## Pseudomonas putida DUF1883 domain-containing protein (PP_3825)

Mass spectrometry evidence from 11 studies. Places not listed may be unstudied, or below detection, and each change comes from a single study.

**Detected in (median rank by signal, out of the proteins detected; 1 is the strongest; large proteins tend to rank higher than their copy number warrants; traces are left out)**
cultured cells; rank 1200 of 2000 (11 studies, middle half 1100 to 1300)

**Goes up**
engineered Pseudomonas putida KT2440 strain grown in M9 minimal medium; L-malate added to D-alanine vs D-alanine alone: 1.5× (n=3)
Pseudomonas putida KT2440 strain HGL0496 cultured in M9 glucose medium; isoprenol vs no isoprenol: 2.2× (n=3)
Pseudomonas putida KT2440 strain HGL0500 cultured in M9 glucose medium; isoprenol vs no isoprenol: 1.8× (n=3)
Pseudomonas putida KT2440 strain HGL0638 cultured in M9 glucose medium; isoprenol vs no isoprenol: 1.6× (n=3)

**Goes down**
Pseudomonas putida KT2440 CRISPRi strains engineered for isoprenol production; CRISPRi PP_0812+PP_0813+PP_4189 vs control strain: 3.6× (n=3)